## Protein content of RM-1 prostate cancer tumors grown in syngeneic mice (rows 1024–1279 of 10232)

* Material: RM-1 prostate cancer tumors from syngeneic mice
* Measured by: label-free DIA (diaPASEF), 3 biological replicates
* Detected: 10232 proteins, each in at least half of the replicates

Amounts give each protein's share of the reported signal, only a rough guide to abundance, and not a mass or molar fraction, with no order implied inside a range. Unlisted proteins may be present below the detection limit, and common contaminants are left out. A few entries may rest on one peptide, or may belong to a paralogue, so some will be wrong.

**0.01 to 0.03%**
* Acly
* Adh5
* Aldh1a2
* Aldh3a1
* Aldh9a1
* Ankfy1
* Anpep
* Ap2a2
* Ap2s1
* Apmap
* Arf4
* Arf5
* Arl1
* Arl8a
* Arpc5l
* Asns
* Atad3a
* Atl3
* Atp2b1
* Atp6v1a
* Atp6v1b2
* Atpaf1
* Atxn2l
* B2m
* Bcas2
* Bin1
* Bop1
* Bri3bp
* Bzw1
* Cars1
* Cat
* Ccar1
* Chp1
* Cisd2
* Ckb
* Clic4
* Cltb
* Clu
* Cmpk1
* Cotl1
* Cox6a1
* Cpne1
* Cpne3
* Cpne8
* Csnk2a1
* Csnk2b
* Csrp1
* Cstf2
* Cyp20a1
* Dab2ip
* Dazap1
* Ddt
* Ddx1
* Ddx27
* Ddx42
* Ddx46
* Derl1
* Dkc1
* Dnaja1
* Dnajc3
* Dpm1
* Efhd2
* Eif2s3x
* Eif3i
* Eif3k
* Eif3m
* Eif5b
* Emc1
* Eml2
* Ermp1
* Esyt2
* Etfdh
* Ethe1
* FAM120A
* Fam98b
* Fcgr2
* Fen1
* Fis1
* Flot1
* Galnt1
* Galnt7
* Gart
* Gatm
* Gdi1
* Get3
* Ghitm
* Glb1
* Glg1
* Glipr2
* Glod4
* Gls
* Gorasp2
* Gps1
* Grpel1
* Gsdmd
* Gstm1
* Gstm2
* Gtpbp4
* Hars1
* Hk2
* Hprt1
* Hsd17b11
* Hsd17b4
* Hsph1
* Iars2
* Ifi35
* Igf2bp1
* Itga5
* Itgav
* Ktn1
* Larp1
* Lclat1
* Lmf2
* Lsm8
* Lta4h
* Luc7l3
* Lxn
* Magoh/Magohb
* Map1s
* Map4
* Mapk3
* Mcm2
* Mcm6
* Me2
* Mfge8
* Mfsd10
* Mlkl
* Mpdu1
* Mrc1
* Mrc2
* Mta2
* Mydgf
* Myg1
* Myl11
* Naa15
* Ncoa5
* Ndrg1
* Ndufa8
* Ndufab1
* Ndufb2
* Nherf1
* Nifk
* Npepl1
* Nptn
* Ntmt1
* Nup98
* Ociad1
* Ociad2
* Oxct1
* P10404 – MLV-related proviral Env polyprotein
* Pabpn1
* Pdcd11
* Pdcd6
* Pds5a
* Pelp1
* Pes1
* Pfdn2
* Pgm1
* Pgrmc2
* Picalm
* Plau
* Plaur
* Plg
* Plin3
* Pmpca
* Pmpcb
* Pnp
* Polr2a
* Pon3
* Ppic
* Ppm1g
* Ppp1r18
* Ppp2r2a
* Ppp3cb
* Pqbp1
* Prkaca
* Prpf4
* Psma2
* Psmd14
* Psmd2
* Ptrh2
* Pygb
* Qki
* Rab10
* Rab11fip1
* Rab21
* Rab22a
* Rae1
* Ranbp2
* Rbbp7
* Rbbp9
* Rbfox2
* Rbm25
* Rbms1
* Reep5
* Rprd1b
* Rps27l
* Rps29
* Rrp1
* Rtcb
* Saa2
* Scamp3
* Scp2
* Sdhd
* Sec23a
* Sec23b
* Sec62
* Septin2
* Serpina3m
* Sf1
* Sf3b4
* Sf3b5
* Sf3b6
* Sfxn1
* Sh3gl1
* Slc16a3
* Slc25a12
* Slc29a1
* Smarca4
* Smc1a
* Smchd1
* Smu1
* Snrpb2
* Snrpc
* Snrpf
* Snx2
* Snx3
* Snx5
* Snx6
* Snx9
* Spcs1
* Sqstm1
* Ssr3
* Stat3
* Suclg2
* Sun2
* Syngr2
* Tcerg1
* Tjp1
* Tm4sf1
* Tmem33
* Tmod3
* Tmx3
* Tpd52
* Tpp2
* Tra2a
* Ttll12
* Twf1
* Txnl1
* Ube2d3/Ube2d2
* Uqcrh
* Ush1c
* Vkorc1
* Vta1
* Xpo1
* Ythdf3